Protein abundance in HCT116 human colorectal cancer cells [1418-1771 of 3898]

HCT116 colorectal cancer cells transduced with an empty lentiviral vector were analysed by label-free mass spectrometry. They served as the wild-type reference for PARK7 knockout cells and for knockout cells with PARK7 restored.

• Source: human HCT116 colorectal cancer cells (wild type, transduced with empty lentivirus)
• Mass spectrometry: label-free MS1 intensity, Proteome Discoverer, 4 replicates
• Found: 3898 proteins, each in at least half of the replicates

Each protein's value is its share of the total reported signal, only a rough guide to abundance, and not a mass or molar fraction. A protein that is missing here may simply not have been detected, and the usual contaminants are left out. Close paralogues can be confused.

1418. CUL3 — 73 ppm
1419. NRDC — 73 ppm
1420. FAM98B — 73 ppm
1421. TJP1 — 73 ppm
1422. RPF2 — 73 ppm
1423. ETHE1 — 73 ppm
1424. PRPS2 — 73 ppm
1425. NMD3 — 72 ppm
1426. MAP2K2 — 72 ppm
1427. PAPSS2 — 72 ppm
1428. HNRNPLL — 72 ppm
1429. TMED2 — 72 ppm
1430. PTGES2 — 72 ppm
1431. CTBP2 — 72 ppm
1432. HSDL2 — 72 ppm
1433. GMFB — 72 ppm
1434. EIF1AX — 72 ppm
1435. PDXK — 72 ppm
1436. RNF40 — 72 ppm
1437. FNTA — 71 ppm
1438. NDUFV1 — 71 ppm
1439. BPNT1 — 71 ppm
1440. SYAP1 — 71 ppm
1441. WDR55 — 71 ppm
1442. RAB18 — 71 ppm
1443. SEC31A — 71 ppm
1444. POLR1E — 70 ppm
1445. EXOSC3 — 70 ppm
1446. ERCC2 — 70 ppm
1447. UTP3 — 70 ppm
1448. MRPS9 — 70 ppm
1449. TBCE — 70 ppm
1450. RBM17 — 70 ppm
1451. TBCD — 70 ppm
1452. EML2 — 70 ppm
1453. NIPSNAP1 — 70 ppm
1454. SRSF10 — 70 ppm
1455. KIFBP — 69 ppm
1456. PLPBP — 69 ppm
1457. PAF1 — 69 ppm
1458. FTO — 69 ppm
1459. POLR2C — 69 ppm
1460. PPP4C — 69 ppm
1461. ALDH3A2 — 69 ppm
1462. LHPP — 69 ppm
1463. MRPL1 — 68 ppm
1464. EPHX1 — 68 ppm
1465. Kinesin light chain (E7EVH7) — 68 ppm
1466. KRR1 — 68 ppm
1467. CD9 — 68 ppm
1468. PRMT3 — 68 ppm
1469. SLTM — 68 ppm
1470. SUCLA2 — 68 ppm
1471. TXNDC12 — 68 ppm
1472. MRPL47 — 68 ppm
1473. ZMPSTE24 — 68 ppm
1474. LSM8 — 68 ppm
1475. PACSIN2 — 68 ppm
1476. POMP — 68 ppm
1477. UFD1 — 68 ppm
1478. TTC1 — 68 ppm
1479. PGLS — 68 ppm
1480. GPS1 — 68 ppm
1481. PRPF3 — 68 ppm
1482. RAB1A — 67 ppm
1483. GNAI3 — 67 ppm
1484. NXF1 — 67 ppm
1485. SEC24C — 67 ppm
1486. NCAPG — 67 ppm
1487. SNX6 — 67 ppm
1488. COPG2 — 67 ppm
1489. NUCB1 — 67 ppm
1490. RBM12 — 67 ppm
1491. SLC16A1 — 67 ppm
1492. CIAO2B — 67 ppm
1493. DECR1 — 67 ppm
1494. AATF — 67 ppm
1495. TCF25 — 66 ppm
1496. CTNNBL1 — 66 ppm
1497. EXOSC10 — 66 ppm
1498. VPS26A — 66 ppm
1499. NDUFA13 — 66 ppm
1500. MARCKS — 66 ppm
1501. RELA — 66 ppm
1502. GFUS — 66 ppm
1503. NOB1 — 66 ppm
1504. gamma-glutamylcyclotransferase (M0QZK8) — 66 ppm
1505. SF3B6 — 66 ppm
1506. OSBPL8 — 66 ppm
1507. OTUD6B — 66 ppm
1508. TRMT112 — 66 ppm
1509. CSTF1 — 65 ppm
1510. GPRC5A — 65 ppm
1511. PPIL4 — 65 ppm
1512. SRP9 — 65 ppm
1513. TMX1 — 65 ppm
1514. SIN3A — 65 ppm
1515. AK4 — 65 ppm
1516. KRI1 — 65 ppm
1517. CARMIL1 — 65 ppm
1518. GTF2F1 — 65 ppm
1519. UFM1 — 65 ppm
1520. SNAP23 — 65 ppm
1521. POLR2H — 65 ppm
1522. MAT2B — 65 ppm
1523. RHOT2 — 65 ppm
1524. PPP5C — 65 ppm
1525. PIR — 65 ppm
1526. SLC7A5 — 65 ppm
1527. ERLIN1 — 65 ppm
1528. PPP1R14B — 64 ppm
1529. CD2AP — 64 ppm
1530. SCFD1 — 64 ppm
1531. AARSD1 — 64 ppm
1532. RPRD1B — 64 ppm
1533. GPHN — 64 ppm
1534. NHLRC2 — 64 ppm
1535. PRRC2C — 64 ppm
1536. ME2 — 64 ppm
1537. ECH1 — 64 ppm
1538. UQCRB — 64 ppm
1539. WDR46 — 64 ppm
1540. HMBS — 64 ppm
1541. DR1 — 64 ppm
1542. LARP4 — 64 ppm
1543. B2M — 64 ppm
1544. PDLIM7 — 64 ppm
1545. IK — 64 ppm
1546. SMNDC1 — 63 ppm
1547. PTK7 — 63 ppm
1548. TRA2B — 63 ppm
1549. RNPS1 — 63 ppm
1550. VASP — 63 ppm
1551. VMP1 — 63 ppm
1552. TK1 — 63 ppm
1553. DPY30 — 63 ppm
1554. LAMTOR1 — 63 ppm
1555. HMGB3 — 63 ppm
1556. NDUFB11 — 63 ppm
1557. SAMM50 — 63 ppm
1558. NDRG1 — 63 ppm
1559. FKBP2 — 63 ppm
1560. CISD1 — 62 ppm
1561. OPA1 — 62 ppm
1562. FAM98A — 62 ppm
1563. MESD — 62 ppm
1564. TIMM13 — 62 ppm
1565. RAB21 — 62 ppm
1566. PNPT1 — 62 ppm
1567. UCK2 — 62 ppm
1568. STAT3 — 62 ppm
1569. MRRF — 62 ppm
1570. CLTCL1 — 62 ppm
1571. NOC3L — 62 ppm
1572. DDX10 — 62 ppm
1573. RRAS2 — 62 ppm
1574. CD2BP2 — 61 ppm
1575. TRUB1 — 61 ppm
1576. SMARCC2 — 61 ppm
1577. EXOSC9 — 61 ppm
1578. BCAP31 — 61 ppm
1579. HPCAL1 — 61 ppm
1580. PPP4R2 — 61 ppm
1581. NUP54 — 61 ppm
1582. ABHD11 — 61 ppm
1583. CUTC — 61 ppm
1584. PRRC1 — 61 ppm
1585. TCERG1 — 61 ppm
1586. ANKHD1 — 61 ppm
1587. ATAD2 — 61 ppm
1588. OXCT1 — 61 ppm
1589. MRPL37 — 60 ppm
1590. HACD3 — 60 ppm
1591. ABHD14B — 60 ppm
1592. BAG3 — 60 ppm
1593. LARP4B — 60 ppm
1594. LMAN2 — 60 ppm
1595. ABCF3 — 60 ppm
1596. RBM26 — 60 ppm
1597. ESYT2 — 59 ppm
1598. MPST — 59 ppm
1599. PELP1 — 59 ppm
1600. RAB11A — 59 ppm
1601. DHX37 — 59 ppm
1602. DHFR — 59 ppm
1603. YAP1 — 59 ppm
1604. MRPL28 — 59 ppm
1605. SH3BP1 — 59 ppm
1606. JPT2 — 59 ppm
1607. HGS — 59 ppm
1608. CLPTM1 — 58 ppm
1609. CPSF1 — 58 ppm
1610. COPS5 — 58 ppm
1611. YME1L1 — 58 ppm
1612. NCKAP1 — 58 ppm
1613. DST — 58 ppm
1614. DPYSL3 — 58 ppm
1615. PSIP1 — 58 ppm
1616. EXOSC8 — 58 ppm
1617. ARHGAP29 — 58 ppm
1618. CISD2 — 57 ppm
1619. SHMT1 — 57 ppm
1620. CRK — 57 ppm
1621. DCP1A — 57 ppm
1622. TMEM43 — 57 ppm
1623. TST — 57 ppm
1624. PITHD1 — 57 ppm
1625. PTK2 — 57 ppm
1626. GCAT — 57 ppm
1627. CAB39 — 57 ppm
1628. TNIK — 57 ppm
1629. SULT1A4 — 57 ppm
1630. ARPC5 — 57 ppm
1631. GIGYF2 — 57 ppm
1632. SMARCE1 — 57 ppm
1633. WDR77 — 57 ppm
1634. PRPF31 — 57 ppm
1635. TTC4 — 57 ppm
1636. EPS15L1 — 56 ppm
1637. ILKAP — 56 ppm
1638. DDX23 — 56 ppm
1639. TPX2 — 56 ppm
1640. HIP1R — 56 ppm
1641. ARPC5L — 56 ppm
1642. HSD17B12 — 56 ppm
1643. OGFOD1 — 56 ppm
1644. ADK — 56 ppm
1645. UBAP2 — 56 ppm
1646. STON2 — 56 ppm
1647. AHCYL1 — 56 ppm
1648. SLC38A2 — 56 ppm
1649. OCIAD1 — 56 ppm
1650. PPIL1 — 56 ppm
1651. SEC23B — 56 ppm
1652. PPAN-P2RY11 — 56 ppm
1653. VPS4B — 55 ppm
1654. RPS6KA3 — 55 ppm
1655. ZNF638 — 55 ppm
1656. SUN1 — 55 ppm
1657. RFC1 — 55 ppm
1658. FAM162A — 55 ppm
1659. TMED7-TICAM2 — 55 ppm
1660. CEBPZ — 55 ppm
1661. SNX1 — 55 ppm
1662. DBNL — 55 ppm
1663. HECTD1 — 55 ppm
1664. CASP7 — 55 ppm
1665. LRPAP1 — 54 ppm
1666. DCUN1D5 — 54 ppm
1667. ESF1 — 54 ppm
1668. SCRN1 — 54 ppm
1669. NDUFB10 — 54 ppm
1670. NUBP2 — 54 ppm
1671. MAP2K1 — 54 ppm
1672. ACBD3 — 54 ppm
1673. AKAP8L — 54 ppm
1674. ADRM1 — 54 ppm
1675. SEPHS1 — 54 ppm
1676. PITPNA — 54 ppm
1677. UTP4 — 54 ppm
1678. CPT1A — 54 ppm
1679. CLINT1 — 54 ppm
1680. ATAD1 — 54 ppm
1681. DDX27 — 53 ppm
1682. TIMM50 — 53 ppm
1683. LSM2 — 53 ppm
1684. SEC24D — 53 ppm
1685. SLC25A11 — 53 ppm
1686. NDUFS2 — 53 ppm
1687. IFT25 — 53 ppm
1688. TPP2 — 52 ppm
1689. DOHH — 52 ppm
1690. MOB1B — 52 ppm
1691. RMDN1 — 52 ppm
1692. POLR1A — 52 ppm
1693. SQOR — 52 ppm
1694. CTCF — 52 ppm
1695. UTP20 — 52 ppm
1696. RAP1A — 52 ppm
1697. FTH1 — 52 ppm
1698. OXSR1 — 52 ppm
1699. NPC2 — 52 ppm
1700. SMARCB1 — 52 ppm
1701. UBA5 — 52 ppm
1702. HDGFL2 — 52 ppm
1703. GIPC1 — 52 ppm
1704. NDUFS8 — 51 ppm
1705. MRPS7 — 51 ppm
1706. MOV10 — 51 ppm
1707. GTF2F2 — 51 ppm
1708. RPS15A — 51 ppm
1709. ZNRD2 — 51 ppm
1710. JMJD6 — 51 ppm
1711. EMC1 — 51 ppm
1712. POLE3 — 51 ppm
1713. NOL10 — 51 ppm
1714. RNMT — 51 ppm
1715. REEP5 — 51 ppm
1716. SH3BGRL — 51 ppm
1717. RAVER1 — 51 ppm
1718. VPS28 — 50 ppm
1719. CMBL — 50 ppm
1720. CCAR1 — 50 ppm
1721. ASCC3 — 50 ppm
1722. PRKAR2A — 50 ppm
1723. PAPOLA — 50 ppm
1724. PHF6 — 50 ppm
1725. MRPL24 — 50 ppm
1726. WDR36 — 49 ppm
1727. GAA — 49 ppm
1728. ZPR1 — 49 ppm
1729. MCTS1 — 49 ppm
1730. TPM2 — 49 ppm
1731. CPNE1 — 49 ppm
1732. MRPL48 — 49 ppm
1733. STRN3 — 49 ppm
1734. DDI2 — 49 ppm
1735. REXO2 — 49 ppm
1736. DNAJC5 — 49 ppm
1737. LZIC — 49 ppm
1738. GFM1 — 49 ppm
1739. NOL3 — 49 ppm
1740. UAP1 — 49 ppm
1741. UBE3A — 49 ppm
1742. ZNF622 — 49 ppm
1743. ARF6 — 49 ppm
1744. SEC13 — 49 ppm
1745. DCTN4 — 48 ppm
1746. TRIP12 — 48 ppm
1747. HIBADH — 48 ppm
1748. NGDN — 48 ppm
1749. POLR2D — 48 ppm
1750. MRPL39 — 48 ppm
1751. WDR43 — 48 ppm
1752. SRPK1 — 48 ppm
1753. LIG1 — 48 ppm
1754. GTF2B — 48 ppm
1755. CHMP5 — 48 ppm
1756. GTF3C4 — 48 ppm
1757. TERF2IP — 48 ppm
1758. KITLG — 48 ppm
1759. TRMT1 — 48 ppm
1760. NHP2 — 48 ppm
1761. DYNLRB1 — 48 ppm
1762. SNX5 — 48 ppm
1763. IDI1 — 48 ppm
1764. PFN2 — 47 ppm
1765. MTF2 — 47 ppm
1766. UTRN — 47 ppm
1767. HIBCH — 47 ppm
1768. IST1 — 47 ppm
1769. CUTA — 47 ppm
1770. GTF2E1 — 47 ppm
1771. POR — 47 ppm